## Equus caballus GSN Gelsolin

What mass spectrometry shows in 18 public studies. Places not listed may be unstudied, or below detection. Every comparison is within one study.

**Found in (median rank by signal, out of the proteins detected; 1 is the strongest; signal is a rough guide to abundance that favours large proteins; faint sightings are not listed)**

- uterine fluid	#7 of 360 (1 study)
- common digital extensor tendon	#34 of 3800 (1 study)
- synovial fluid	#12 of 420 (2 studies, 11 to 12)
- deep digital flexor tendon	#42 of 3900 (1 study)
- superficial digital flexor tendon	#63 of 4600 (1 study)
- articular cartilage	#78 of 3000 (1 study)
- dental pulp	#43 of 880 (1 study)
- myofibroblasts	#84 of 3200 (1 study)
- left atrium	#160 of 3100 (3 studies, 130 to 300)
- blood plasma	#32 of 110 (2 studies, 27 to 37)
- peritoneal fluid	#37 of 100 (1 study)
- right atrium	#240 of 3900 (2 studies, 140 to 340)
- endometrium	#180 of 2000 (1 study)
- seminal plasma	#120 of 550 (1 study)
- right ventricle	#390 of 4600 (1 study)
- yolk sac fluid	#170 of 660 (1 study)
- left ventricle	#500 of 3600 (2 studies, 340 to 660)
- conceptus	#510 of 730 (1 study)

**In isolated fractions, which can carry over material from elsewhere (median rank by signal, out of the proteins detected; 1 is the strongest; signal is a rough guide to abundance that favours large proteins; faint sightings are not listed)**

- synovial fluid, depleted of abundant proteins	#9 of 280 (1 study)
- blood plasma, depleted of abundant proteins	#20 of 930 (1 study)
- myofibroblasts, culture medium	#36 of 610 (1 study)
- endometrial mesenchymal stem cells, culture medium	#28 of 230 (1 study)
- superficial digital flexor tendon, interfascicular matrix	#40 of 370 (1 study)
- superficial digital flexor tendon, fascicles	#32 of 230 (1 study)
- co-culture, culture medium	#90 of 600 (1 study)
- uterine fluid, extracellular vesicles	#220 of 950 (1 study)

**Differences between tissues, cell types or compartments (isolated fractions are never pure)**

- Equus caballus | superficial digital flexor tendon vs common digital extensor tendon | 1.8-fold lower (n=19)